## Root proteome of popcorn maize inbred line P2 under low versus high nitrogen supply

Popcorn (Zea mays everta) inbred line P2, selected for high nitrogen use efficiency, was grown with either full (100%) or reduced (10%) nitrogen supply. Whole roots were sampled at the V6 vegetative stage. Nitrogen use efficiency describes how well a plant turns available nitrogen into growth and yield. Under low nitrogen, roots usually boost their capacity to take up and assimilate nitrate and ammonium.

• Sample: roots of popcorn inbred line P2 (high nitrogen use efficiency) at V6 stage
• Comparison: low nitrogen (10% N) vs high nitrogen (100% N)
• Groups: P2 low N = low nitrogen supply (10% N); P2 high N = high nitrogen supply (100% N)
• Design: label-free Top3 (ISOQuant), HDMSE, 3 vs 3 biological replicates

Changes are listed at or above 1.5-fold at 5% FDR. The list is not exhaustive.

Of 975 proteins compared, 28 were higher and 54 lower in “P2 low N” than in “P2 high N”.

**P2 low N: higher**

| Gene name | Accession | Name | Fold change | Same direction in |
| --- | --- | --- | --- | --- |
| LOC606442 | B4FSV9 | Nitrate transport1 | 12x | 3/3 |
| LOC100191554 | B4F978 | Ammonium transporter | 7x | 3/3 |
| LOC100273979 | B4FYF5 | Lysine histidine transporter 2 | 4.9x | 3/3 |
| LOC100279368 | B7ZXT7 | Late embryogenesis abundant (LEA) hydroxyproline-rich glycoprotein family | 4.3x | 3/3 |
| LOC100191668 | B4FU25 | RHOMBOID-like protein | 3.5x | 3/3 |
| ACT1 | P02582 | Actin-1 | 3.3x | 3/3 |
| LOC100273579 | A0A1D6HDL5 | Phenylalanine ammonia-lyase | 3.3x | 3/3 |
| LOC100274054 | A0A804UDA9 | FAS1 domain-containing protein | 3.2x | 3/3 |
| HIR3 | Q9M582 | Hypersensitive induced reaction3 | 2.9x | 3/3 |
| LOC100277773 | B6TZS3 | Autophagy-related protein | 2.8x | 3/3 |
| LOC100279562 | C0PFY6 | Protein kinase domain-containing protein | 2.6x | 3/3 |
| A0A804R918 | A0A804R918 | Pept_C1 domain-containing protein | 2.4x | 3/3 |
| LOC778437 | A0A1D6HC37 | High-affinity nitrate transporter | 2.4x | 3/3 |
| LOC100281095 | A0A1D6JS28 | Outer mitochondrial membrane protein porin | 2.3x | 3/3 |
| LOC107522037 | K7VVX9 | Putative alcohol dehydrogenase superfamily protein | 2.3x | 3/3 |
| LOC100381931 | A0A1D6IHX5 | Putative polyol transporter 1 | 2.2x | 3/3 |
| HSP82 | Q08277 | Heat shock protein 82 | 2.2x | 3/3 |
| LOC100284431 | B6TTK3 | Harpin-induced protein | 2.1x | 3/3 |
| LOC542166 | B4FQP4 | 4-coumarate--CoA ligase | 2.1x | 3/3 |
| LOC100285573 | B6U6U2 | Hexose transporter | 2.1x | 3/3 |
| LOC100382538 | A0A1D6H6W5 | RNA-binding (RRM/RBD/RNP motifs) family protein | 2.1x | 3/3 |
| GLN6 | P38559 | Glutamine synthetase root isozyme 1 | 2x | 3/3 |
| A0A804R818 | A0A804R818 | Calcium-dependent phosphotriesterase superfamily protein | 2x | 3/3 |
| LOC100282529 | B6T8I3 | Dirigent protein | 1.9x | 3/3 |
| LOC100191362 | B4F8J5 | Reticulon-like protein | 1.9x | 3/3 |
| LOC542389 | A0A804NVH6 | ADP/ATP translocase | 1.9x | 3/3 |
| LOC100283284 | K7TP58 | Cysteine protease 1 | 1.8x | 3/3 |
| LOC100274585 | B4G233 | Dirigent protein | 1.7x | 3/3 |

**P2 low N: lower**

| Gene | Accession | Protein | Fold change | Same direction in |
| --- | --- | --- | --- | --- |
| pht9 | C4JC09 | H(+)/Pi cotransporter | 7.3x | 3/3 |
| lox1 | A0A804N9H5 | Lipoxygenase | 7.3x | 3/3 |
| LOC100281592 | B4FQC6 | Glucose-6-phosphate isomerase | 6.8x | 3/3 |
| LOC103638381 | C0P848 | Formate dehydrogenase, mitochondrial | 6.3x | 3/3 |
| lox2 | A0A804N9H0 | Lipoxygenase | 6.1x | 3/3 |
| LOC100382688 | C0P9T2 | SEC12-like protein 1 | 5.6x | 2/2 |
| LOC100276369 | A0A1D6I5Q7 | Aspartate aminotransferase | 5.1x | 2/2 |
| LOC100280644 | B6TXX0 | Ribose-phosphate pyrophosphokinase 4 | 4.9x | 3/3 |
| LOC100274379 | A0A804LJK4 | Ricin B-type lectin domain-containing protein | 4.7x | 3/3 |
| TIP2-3 | Q84RL6 | Aquaporin TIP2-3 | 4.7x | 3/3 |
| LOC100193148 | A0A1D6KJW6 | 5'-methylthioadenosine/S-adenosylhomocysteine nucleosidase 2 | 4.3x | 2/2 |
| LOC100282341 | A0A804NLJ4 | Probable bifunctional methylthioribulose-1-phosphate dehydratase/enolase-phosphatase E1 | 3.9x | 3/3 |
| lox5 | A0A804P8V5 | Lipoxygenase | 3.9x | 3/3 |
| IDI2 | A0A804NKY9 | Methylthioribose-1-phosphate isomerase | 3.8x | 2/2 |
| pht2 | Q49B46 | H(+)/Pi cotransporter | 3.8x | 3/3 |
| PEP4 | P51059 | Phosphoenolpyruvate carboxylase 2 | 3.4x | 3/3 |
| lox3 | Q8W0V2 | Lipoxygenase | 3.3x | 3/3 |
| LOC100192117 | Q29SB6 | Pathogenesis-related protein 10 | 3.1x | 3/3 |
| LOC100192721 | B4FCE5 | NTP_transferase domain-containing protein | 2.9x | 3/3 |
| LOC100382182 | C0P567 | Pyrophosphate--fructose 6-phosphate 1-phosphotransferase subunit beta | 2.8x | 3/3 |
| pht1 | B4FSY5 | H(+)/Pi cotransporter | 2.8x | 3/3 |
| LOC100283365 | B4G029 | HXXXD-type acyl-transferase family protein | 2.7x | 3/3 |
| LOC542464 | B4FHG3 | Peroxidase | 2.6x | 3/3 |
| GLU1 | P49235 | 4-hydroxy-7-methoxy-3-oxo-3,4-dihydro-2H-1,4-benzoxazin-2-yl glucoside beta-D-glucosidase 1, chloroplastic | 2.6x | 3/3 |
| LOC541990 | B4FK84 | glutathione transferase | 2.5x | 2/2 |
| LOC100282267 | A0A804QPC1 | Actin | 2.5x | 3/3 |
| LOC100217141 | A0A804MQX0 | Purple acid phosphatase | 2.4x | 3/3 |
| LOC100282651 | K7U5W7 | Wound/stress protein | 2.4x | 3/3 |
| LOC100191631 | B4F9J1 | Beta-galactosidase | 2.3x | 2/2 |
| ZEAMMB73_Zm00001d031657 | A0A1D6KKC7 | Purple acid phosphatase | 2.3x | 3/3 |
| LOC100274292 | B4G019 | Hydroxyproline-rich glycoprotein family protein | 2.2x | 3/3 |
| LOC100272829 | A0A804N1D9 | PALP domain-containing protein | 2.2x | 3/3 |
| LOC100280321 | B8A367 | Cysteine synthase | 2.1x | 3/3 |
| SUS1 | P49036 | Sucrose synthase 2 | 2.1x | 3/3 |
| LOC103643996 | A0A1D6L3U6 | Aluminum induced protein with YGL and LRDR motifs | 2x | 3/3 |
| LOC100282199 | A0A804LH96 | Chorismate synthase | 2x | 2/2 |
| LOC103653580 | K7TWV7 | Peptidyl-prolyl cis-trans isomerase | 1.9x | 3/3 |
| LOC542360 | A0A1D6K5D2 | Nucleoredoxin1 | 1.9x | 3/3 |
| LOC542746 | B4FMX4 | Glutamine synthetase | 1.9x | 3/3 |
| LOC100284817 | B4FRI1 | Phosphoserine aminotransferase | 1.9x | 3/3 |
| ZEAMMB73_Zm00001d040084 | A0A1D6MN18 | Fructose-bisphosphate aldolase | 1.9x | 3/3 |
| LOC100191222 | B4FTJ0 | Triosephosphate isomerase | 1.9x | 3/3 |
| LOC100275372 | B4FUK7 | Hydroxyproline-rich glycoprotein family protein | 1.6x | 3/3 |

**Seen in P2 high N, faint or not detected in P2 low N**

| Gene | Accession | Protein | Replicates detected |
| --- | --- | --- | --- |
| LOC110566978 | B4FAV5 | Germin-like protein | 3/3 |
| LOC100193424 | B4FEZ7 | Nicotianamine aminotransferase1 | 3/3 |
| LOC100304392 | C0HFB6 | Cation/H(+) antiporter 19 | 3/3 |
| LOC103636525 | A0A1D6G8S1 | V-type proton ATPase subunit a | 3/3 |
| LOC100282970 | A0A804QKN7 | Enoyl reductase (ER) domain-containing protein | 3/3 |
| ZEAMMB73_Zm00001d028887 | A0A1D6K0A7 | Nicotianamine synthase | 3/3 |
| LOC100193340 | C0HH60 | Pyrophosphate--fructose 6-phosphate 1-phosphotransferase subunit alpha | 3/3 |
| LOC100191418 | A0A1D6HKN1 | Putative beta-D-xylosidase 7 | 3/3 |
| A0A804MW97 | A0A804MW97 | Plasma membrane ATPase | 3/3 |
| LOC103649953 | A0A1D6MPN8 | Importin subunit alpha | 3/3 |
| LOC103640660 | A0A1D6IQZ9 | Calcium-transporting ATPase | 3/3 |

Under low nitrogen the strongest increases are in uptake proteins: a nitrate transporter, an ammonium transporter and a lysine-histidine amino acid transporter. A high-affinity nitrate transporter and the root glutamine synthetase isozyme that assimilates ammonium also rise. On the other side, several phosphate transporters, four lipoxygenases and enzymes of the methionine salvage cycle fall. Nicotianamine synthase and nicotianamine aminotransferase were not detected under low nitrogen.